# Pseudomonas putida KT2440 strain 2595 in deepwell plates: 24 h versus 8 h of culture (rows 1–260 of 520)

Cells of a KT2440-derived Pseudomonas putida strain, designated 2595, were grown in deepwell plates and harvested after 24 or 8 hours. The comparison follows the culture from active growth into a later, nutrient-limited phase. It comes from work developing an isoprenol biosensor for high-throughput strain engineering.

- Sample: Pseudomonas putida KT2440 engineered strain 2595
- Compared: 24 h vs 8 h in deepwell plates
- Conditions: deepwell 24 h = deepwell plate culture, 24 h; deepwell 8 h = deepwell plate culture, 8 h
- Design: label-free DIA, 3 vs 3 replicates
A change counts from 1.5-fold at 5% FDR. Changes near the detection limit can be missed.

Of 2114 proteins tested, 289 were higher and 231 lower in “deepwell 24 h” than in “deepwell 8 h”.

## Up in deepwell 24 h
Osmotically inducible protein OsmC (osmC): 21×, 3/3 agree; Catalase (katE): 20×, 3/3 agree; Urocanate hydratase (hutU): 18×, 2/2 agree; CBS domain protein (PP_0354): 18×, 3/3 agree; Quercetin 2,3-dioxygenase (PP_2564): 15×, 3/3 agree; (S)-ureidoglycine aminohydrolase cupin domain-containing protein (PP_2742): 14×, 2/2 agree; P-47-related protein (PP_2007): 13×, 3/3 agree; Glutathione S-transferase domain protein (PP_3998): 12×, 3/3 agree; Probable M18 family aminopeptidase 2 (apeB): 11×, 3/3 agree; Excinuclease ABC, A subunit, putative (PP_3087): 11×, 3/3 agree; Acetyl-CoA synthetase, putative (PP_2351): 9.3×, 3/3 agree; Homogentisate 1,2-dioxygenase (hmgA): 8.9×, 3/3 agree; Protein OrfX2/OrfX3/P47 domain-containing protein (PP_2006): 8.7×, 3/3 agree; Bacterioferritin, putative (PP_4856): 7.9×, 3/3 agree; 2-oxoisovalerate dehydrogenase, lipoamide acyltransferase component (bkdB): 7.8×, 3/3 agree; Copper chaperone PCu(A)C (PP_4836): 7.7×, 3/3 agree; Universal stress protein family (PP_3156): 7.7×, 3/3 agree; Multidrug efflux MFS membrane fusion protein (emrA): 7.5×, 3/3 agree; Phosphonoacetaldehyde hydrolase (phnX): 7.3×, 3/3 agree; DUF1652 domain-containing protein (PP_3402): 7.1×, 3/3 agree; OsmY-related protein (PP_4707): 6.9×, 3/3 agree; Metallo-beta-lactamase family protein (PP_0052): 6.8×, 3/3 agree; Hemerythrin-like domain-containing protein (PP_0536): 6.8×, 3/3 agree; Outer membrane lipoprotein Blc, putative (PP_4032): 6.7×, 3/3 agree; DUF2383 domain-containing protein (PP_0797): 6.7×, 3/3 agree; Terminase (PP_2309): 6.7×, 3/3 agree.
non-specific serine/threonine protein kinase (PP_3834): 6.3×, 3/3 agree; Methyl-accepting chemotaxis protein McpP (mcpP): 6.3×, 3/3 agree; Periplasmic polyamine-binding protein, putative (PP_3147): 6×, 3/3 agree; DUF4398 domain-containing protein (PP_1503): 5.8×, 3/3 agree; Probable malate dehydrogenase (mdh): 5.8×, 3/3 agree; Probable HTH-type transcriptional regulator TtgR (ttgR): 5.8×, 3/3 agree; Enoyl-CoA hydratase, putative (PP_4066): 5.7×, 3/3 agree; OmpA family protein (PP_1502): 5.7×, 3/3 agree; Phosphoribosyl transferase domain protein (PP_3230): 5.7×, 3/3 agree; Transcriptional regulator (PP_4528): 5.6×, 3/3 agree; Activator of Hsp90 ATPase homologue 1/2-like C-terminal domain-containing protein (PP_4554): 5.6×, 3/3 agree; 2-aminoethylphosphonate--pyruvate transaminase (phnW): 5.4×, 3/3 agree; DNA repair protein radA (radA): 5.3×, 3/3 agree; 4-hydroxyphenylpyruvate dioxygenase (hpd): 5.3×, 3/3 agree; Maleylacetoacetate isomerase, putative (PP_4619): 5.2×, 3/3 agree; Leucine dehydrogenase (PP_4617): 5.2×, 3/3 agree; Osmoprotectant NAGGN system M42 family peptidase (PP_1748): 5×, 3/3 agree; Glutaryl-CoA dehydrogenase (gcdH): 4.9×, 3/3 agree; CAIB/BAIF family protein (PP_0159): 4.8×, 3/3 agree; General amino acid ABC transporter, periplasmic binding protein (aapJ): 4.7×, 3/3 agree; Uncharacterized protein (PP_4941): 4.6×, 3/3 agree; Universal stress protein family (PP_2745): 4.5×, 3/3 agree; Fumarate hydratase class II (fumC-1): 4.4×, 3/3 agree; PhnB-like domain-containing protein (PP_3629): 4.4×, 3/3 agree; Alginate biosynthesis transcriptional activator (algZ): 4.3×, 3/3 agree; Multidrug efflux MFS membrane fusion protein, putative (PP_1272): 4.3×, 3/3 agree.
Acetoacetyl-CoA synthetase, putative (PP_3071): 4.2×, 3/3 agree; FMN-dependent NADH:quinone oxidoreductase 2 (azoR2): 4×, 3/3 agree; Hydrolase, alpha/beta fold family (PP_4540): 4×, 3/3 agree; UPF0337 protein PP_2059 (PP_2059): 4×, 3/3 agree; Isoquinoline 1-oxidoreductase, beta subunit, putative (PP_2478): 3.9×, 3/3 agree; Type VI secretion system baseplate subunit TssF (PP_3097): 3.9×, 3/3 agree; DUF883 domain-containing protein (PP_0085): 3.8×, 3/3 agree; Multidrug efflux MFS outer membrane protein, putative (PP_1273): 3.8×, 3/3 agree; Alcohol dehydrogenase, zinc-containing (PP_2476): 3.7×, 3/3 agree; Regulator of flagellation (PP_0837): 3.6×, 3/3 agree; Transcriptional regulator, LysR family (PP_1270): 3.6×, 3/3 agree; Transcriptional regulator EmrR, putative (PP_3550): 3.6×, 3/3 agree; 3-hydroxyisobutyrate dehydrogenase (mmsB): 3.6×, 3/3 agree; Methylmalonate semialdehyde dehydrogenase (mmsA-2): 3.5×, 3/3 agree; Conserved domain protein (PP_2381): 3.5×, 3/3 agree; Cytochrome c family protein (PP_3623): 3.5×, 3/3 agree; Uncharacterized protein (PP_1712): 3.5×, 3/3 agree; Universal stress protein family (PP_3290): 3.4×, 3/3 agree; Tryptophan 2-monooxygenase, putative (PP_0383): 3.4×, 3/3 agree; Metallo-beta-lactamase family protein (PP_3291): 3.4×, 3/3 agree; Uncharacterized protein (PP_1934): 3.2×, 3/3 agree; Asparagine synthetase (asnB): 3.2×, 3/3 agree; Butanol dehydrogenase, NADH-dependent, putative (PP_2492): 3.2×, 3/3 agree; Beta-ketoadipyl CoA thiolase PcaF (pcaF): 3.2×, 3/3 agree; S-ureidoglycine aminohydrolase (PP_3530): 3.1×, 3/3 agree; Sensory box protein, putative (PP_2739): 3.1×, 3/3 agree.
NRDE family protein (PP_5144): 3.1×, 3/3 agree.

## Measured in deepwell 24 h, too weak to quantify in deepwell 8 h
YbaK/aminoacyl-tRNA synthetase-associated domain-containing protein (PP_0201): 3/3 replicates; Heme utilization protein (PP_1399): 3/3 replicates; L-sorbosone dehydrogenase (PP_3613): 3/3 replicates; Uncharacterized protein (PP_1662): 3/3 replicates; Phage infection protein (PP_4858): 3/3 replicates; Catalase-related peroxidase (PP_2887): 3/3 replicates; DUF4142 domain-containing protein (PP_3241): 3/3 replicates; Exonuclease (PP_0353): 3/3 replicates; Chaperone-associated ATPase, putative (PP_3316): 3/3 replicates; Acyl-CoA dehydrogenase family protein (PP_2793): 3/3 replicates; Osmotically-inducible lipoprotein OsmE (PP_4855): 3/3 replicates; Uncharacterized protein (PP_3767): 3/3 replicates; UPF0324 membrane protein PP_3661 (PP_3661): 3/3 replicates; Protease PfpI (pfpI): 3/3 replicates; Aminoglycoside phosphotransferase (PP_2791): 3/3 replicates; Universal stress protein family (PP_2326): 3/3 replicates; Potassium-transporting ATPase potassium-binding subunit (kdpA): 3/3 replicates; Alcohol dehydrogenase, zinc-containing (PP_2962): 3/3 replicates; DUF6285 domain-containing protein (PP_2792): 3/3 replicates; UDP-N-acetylglucosamine 2-epimerase (wecB): 3/3 replicates; Conserved domain protein (PP_3231): 3/3 replicates; Hydrolase, isochorismatase family (PP_5248): 3/3 replicates; Agmatinase, putative (PP_4523): 3/3 replicates; Urea amidolyase-related protein (PP_4575): 3/3 replicates; SnoaL-like domain-containing protein (PP_4556): 3/3 replicates.
Type 1 pili subunit CsuA/B protein, putative (PP_2358): 3/3 replicates; Uncharacterized protein (PP_2222): 3/3 replicates; Transcriptional regulator, MerR family (PP_0740): 3/3 replicates; Pyrroloquinoline quinone biosynthesis protein PqqE (PP_0367): 3/3 replicates; Phosphotransferase system, HPr-related protein (PP_3261): 3/3 replicates; Lipoprotein, putative (PP_4564): 3/3 replicates; Non-ribosomal siderophore peptide synthetase (ppsD): 3/3 replicates.

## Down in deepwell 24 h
Methyltransferase domain-containing protein (PP_3777): 76×, 2/2 agree; Hydrolase, haloacid dehalogenase-like family (PP_2052): 34×, 3/3 agree; Flagellar biosynthesis protein FlgN (PP_4396): 27×, 2/2 agree; Transcriptional regulator, Cro/CI family (PP_4100): 27×, 3/3 agree; Cold shock protein CspA (cspA-1): 23×, 3/3 agree; Syringomycin biosynthesis enzyme 2 (PP_3783): 16×, 3/3 agree; Arsenate reductase (arsC-1): 15×, 3/3 agree; Oxygen-independent Coproporphyrinogen III oxidase family protein (PP_3781): 15×, 3/3 agree; DUF3732 domain-containing protein (PP_4535): 14×, 2/2 agree; DNA-binding protein Fis (fis): 13×, 3/3 agree; RNA polymerase sigma factor RpoS (rpoS): 13×, 3/3 agree; Chromosome partitioning protein ParA (PP_0693): 12×, 3/3 agree; L-threonine dehydratase (ilvA-1): 12×, 3/3 agree; OmpA family protein (PP_4669): 12×, 2/2 agree; L,D-TPase catalytic domain-containing protein (PP_2320): 10×, 3/3 agree; Lipoyl synthase (lipA): 9.8×, 3/3 agree; Ribose ABC transporter, periplasmic ribose-binding protein (rbsB): 9.5×, 3/3 agree; Conserved domain protein (PP_1246): 8.5×, 3/3 agree; Epimerase KguE, putative (PP_3379): 8.1×, 3/3 agree; Lipid-A-disaccharide synthase (lpxB): 7.4×, 3/3 agree; tRNA-cytidine(32) 2-sulfurtransferase (ttcA): 7.1×, 3/3 agree; Soluble lytic transglycosylase, putative (PP_2130): 6.9×, 2/2 agree; Transcriptional regulator Anr (anr): 6×, 3/3 agree; Gamma-glutamylputrescine oxidase (PP_2448): 6×, 3/3 agree; Cysteine ABC transporter, ATP-binding protein, putative (PP_0225): 5.8×, 3/3 agree; DNA translocase FtsK (ftsK): 5.6×, 3/3 agree.
Uncharacterized protein (PP_1959): 5.4×, 2/2 agree; Carboxy-S-adenosyl-L-methionine synthase (cmoA): 5.2×, 2/2 agree; Hcp1 family type VI secretion system effector (PP_4886): 5×, 3/3 agree; Acetyl-CoA hydrolase/transferase family protein (PP_0154): 5×, 3/3 agree; ABC transporter, ATP-binding protein, putative (PP_0196): 4.7×, 3/3 agree; tRNA U34 carboxymethyltransferase (cmoB): 4.6×, 2/2 agree; Flagellar M-ring protein (fliF): 4.6×, 2/2 agree; Chorismate mutase family protein (PP_2170): 4.4×, 3/3 agree; gamma-glutamyl-gamma-aminobutyrate hydrolase (PP_3598): 4.3×, 2/2 agree; Release factor glutamine methyltransferase (hemK): 4.3×, 3/3 agree; Transcriptional regulator, Cro/CI family (PP_0852): 4.3×, 3/3 agree; DNA mismatch repair protein MutL (mutL): 4.3×, 2/2 agree; Oxidoreductase, putative (PP_3174): 4.2×, 3/3 agree; Multidrug efflux RND membrane fusion protein MexC (mexC): 4.2×, 3/3 agree; Protein RecA (recA): 4.1×, 3/3 agree; Aldolase, putative (PP_2037): 4×, 3/3 agree; Dual-specificity RNA methyltransferase RlmN (rlmN): 4×, 3/3 agree; Uncharacterized protein (PP_3909): 4×, 2/2 agree; ATP-dependent DNA helicase RecQ (recQ): 3.9×, 3/3 agree; Uncharacterized protein (PP_1878): 3.8×, 2/2 agree; Amino acid ABC transporter, ATP-binding protein (PP_0283): 3.5×, 3/3 agree; Transcriptional regulator, Fur family (PP_0119): 3.5×, 3/3 agree; ATP-dependent Clp protease, ATP-binding subunit ClpA (clpA): 3.4×, 3/3 agree; AMP nucleosidase (PP_1631): 3.4×, 3/3 agree; DNA alkylation repair protein (PP_3610): 3.4×, 3/3 agree; Synthetase, putative (PP_1111): 3.2×, 3/3 agree.
Periplasmic beta-glucosidase (bglX): 3.2×, 3/3 agree; Glycosyl transferase, putative (PP_1786): 3.2×, 3/3 agree; Sulfonate ABC transporter, periplasmic sulfonate-binding protein, putative (PP_3636): 3.2×, 2/2 agree; Imelysin-like domain-containing protein (PP_0913): 3.2×, 3/3 agree; Type IV pili sensor histidine kinase/response regulator, PilL/ChpA fusion protein (PP_4988): 3.2×, 2/2 agree; 2-ketogluconate kinase (kguK): 3.1×, 3/3 agree; ProQ/FinO domain-containing protein (PP_2182): 3.1×, 3/3 agree; Transcriptional regulator, LysR family (PP_2436): 3×, 3/3 agree; dTDP-4-dehydrorhamnose 3,5-epimerase (rmlC): 3×, 3/3 agree; Lipoprotein, putative (PP_1153): 3×, 3/3 agree; Conserved domain protein (PP_5157): 3×, 3/3 agree; Alkansulfonate monooxygenase, putative (PP_3219): 3×, 3/3 agree; Non-ribosomal peptide synthetase, putative (PP_3788): 3×, 3/3 agree; Tim44-like domain-containing protein (PP_5353): 3×, 3/3 agree; Class I SAM-dependent methyltransferase (PP_2314): 2.9×, 2/2 agree; Ribonucleoside-diphosphate reductase subunit beta (nrdB): 2.9×, 3/3 agree; Flagellar biosynthetis protein FliS (fliS): 2.9×, 3/3 agree; Nuclear transport factor 2 family protein (PP_2950): 2.9×, 2/2 agree; ATP-dependent zinc metalloprotease FtsH (ftsH): 2.8×, 3/3 agree; Cadmium translocating P-type ATPase (cadA-2): 2.8×, 3/3 agree; Transcriptional regulator, ArsR family (PP_4966): 2.8×, 3/3 agree; ATP-binding protein (PP_3024): 2.7×, 3/3 agree; DUF6602 domain-containing protein (PP_3707): 2.7×, 3/3 agree; Protein FdhE homolog (fdhE): 2.7×, 3/3 agree; Cell division protein FtsZ (ftsZ): 2.7×, 3/3 agree; RarD protein (rarD-3): 2.7×, 2/2 agree.

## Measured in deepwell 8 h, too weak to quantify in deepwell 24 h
Aminotransferase (PP_3786): 3/3 replicates; Phospho-2-dehydro-3-deoxyheptonate aldolase (aroF-2): 3/3 replicates; Glycosyl transferase, group 2 family protein (PP_1792): 3/3 replicates; Chromosome partitioning protein (PP_0694): 3/3 replicates; Oxygen-insensitive NAD(P)H nitroreductase (PP_2432): 3/3 replicates; RecF/RecN/SMC N-terminal domain-containing protein (PP_3692): 3/3 replicates; Hydrolase, haloacid dehalogenase-like family (PP_1789): 3/3 replicates; Biotin synthase (bioB): 3/3 replicates; Uncharacterized protein (PP_1795): 3/3 replicates; tRNA uridine(34) hydroxylase (trhO): 3/3 replicates.
Transcriptional regulator, LysR family (PP_3779): 3/3 replicates; SGNH/GDSL hydrolase family protein (PP_2387): 3/3 replicates; Uncharacterized protein (PP_3699): 3/3 replicates; (R)-3-hydroxydecanoyl-ACP:CoA transacylase (phaG): 3/3 replicates; Response regulator (PP_0563): 3/3 replicates; Phosphatidic acid phosphatase type 2/haloperoxidase domain-containing protein (PP_0251): 3/3 replicates; YqcI/YcgG family protein (PP_2389): 3/3 replicates; Glycosyl transferase, group 2 family protein (PP_1793): 3/3 replicates; Glycine dehydrogenase (decarboxylating) 1 (gcvP1): 3/3 replicates; DUF904 domain-containing protein (PP_0318): 3/3 replicates.
Conserved domain protein (PP_1212): 3/3 replicates; Restriction endonuclease type IV Mrr domain-containing protein (PP_1921): 3/3 replicates; GTP pyrophosphokinase (PP_2450): 3/3 replicates; Uncharacterized protein (PP_0673): 3/3 replicates; Lipoprotein, rare lipoprotein A family (PP_4804): 3/3 replicates; Uncharacterized protein (PP_0695): 3/3 replicates; 2-amino-4-hydroxy-6-hydroxymethyldihydropteridine pyrophosphokinase (folK-2): 3/3 replicates; Uncharacterized protein (PP_1717): 3/3 replicates; ATP-dependent Clp protease adapter protein ClpS (clpS): 3/3 replicates; DUF2867 domain-containing protein (PP_4887): 3/3 replicates.
C4-type zinc finger protein, DksA/TraR family (PP_2220): 3/3 replicates; Flagellar protein FliT (PP_4374): 3/3 replicates; C4-dicarboxylate transport protein (dctA): 3/3 replicates; DUF2797 domain-containing protein (PP_2016): 3/3 replicates; Flagellar protein FliL (fliL): 3/3 replicates; Dicarboxylate MFS transporter (PP_1400): 3/3 replicates; Transcriptional regulator, AraC family (PP_1395): 3/3 replicates; TenA family transcriptional regulator (PP_1762): 3/3 replicates; 2-ketogluconate transporter, putative (PP_3377): 3/3 replicates; DNA gyrase inhibitor YacG (yacG): 3/3 replicates.
Signal transduction protein (PP_3631): 3/3 replicates; GST N-terminal domain-containing protein (PP_1822): 3/3 replicates; Uncharacterized protein (PP_3105): 3/3 replicates; Transcriptional regulator, AraC family (PP_1313): 3/3 replicates; Cell division protein ZapA (PP_0319): 3/3 replicates; Cell division protein ZapE (PP_2352): 3/3 replicates; Metabolite-proton symporter (PP_1458): 3/3 replicates; Segregation and condensation protein B (PP_4497): 3/3 replicates; Transcriptional regulator, RpiR family (PP_5350): 3/3 replicates; FMN reductase (NADPH) (ssuE): 3/3 replicates.
Sulfonate ABC transporter, ATP-binding protein, putative (PP_3637): 3/3 replicates; GTP 3',8-cyclase (moaA): 3/3 replicates; DNA-cytosine methyltransferase (PP_3989): 3/3 replicates; Flagellar hook protein FlgE (flgE): 3/3 replicates; Diaminopimelate decarboxylase (lysA-1): 3/3 replicates; N-acetylmuramoyl-L-alanine amidase (PP_4897): 3/3 replicates; Flagellar protein FliL (PP_5209): 3/3 replicates; DUF2933 domain-containing protein (PP_5390): 3/3 replicates; Peptidase C39 family protein (PP_2447): 3/3 replicates; Enoyl-CoA hydratase/aldolase (ech): 3/3 replicates.
Zinc metalloprotease (PP_1598): 3/3 replicates; Putative methyltransferase Cher3 (cheR3): 3/3 replicates; Putative HNH nuclease YajD (PP_4584): 3/3 replicates; CN hydrolase domain-containing protein (PP_2005): 3/3 replicates; Ankyrin domain protein (PP_1834): 3/3 replicates; GGDEF domain protein (PP_1144): 3/3 replicates; Ribosomal RNA large subunit methyltransferase F (rlmF): 3/3 replicates; Site-specific recombinase, phage integrase family (PP_2841): 3/3 replicates; Restriction endonuclease type IV Mrr domain-containing protein (PP_3694): 3/3 replicates; D-serine/D-alanine/glycine transporter (cycA): 3/3 replicates.
UDP-2,3-diacylglucosamine hydrolase (lpxH): 3/3 replicates.

Proteins typical of stressed or non-growing bacteria are higher at 24 h, among them OsmC, catalase KatE, an OsmY-related protein, universal stress proteins and a bacterioferritin. Growth-phase markers such as the nucleoid protein Fis, cold shock protein CspA and the flagellar protein FlgN fall. Time in batch culture changes growth phase, nutrient supply and accumulated products all at once, so these differences cannot be assigned to any one of them.